ANK1 – Ankyrin-1 in Bos taurus [ENSBTAP00000004242]

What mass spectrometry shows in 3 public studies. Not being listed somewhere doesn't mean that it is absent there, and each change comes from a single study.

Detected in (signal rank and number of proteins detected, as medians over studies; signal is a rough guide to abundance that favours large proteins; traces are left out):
peripheral blood lymphocytes  rank 76 of 1900 (1 study)
arcuate nucleus  rank 1900 of 4300 (1 study)

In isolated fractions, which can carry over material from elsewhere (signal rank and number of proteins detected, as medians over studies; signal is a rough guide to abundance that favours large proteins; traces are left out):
heart, mitochondria  rank 960 of 3500 (1 study)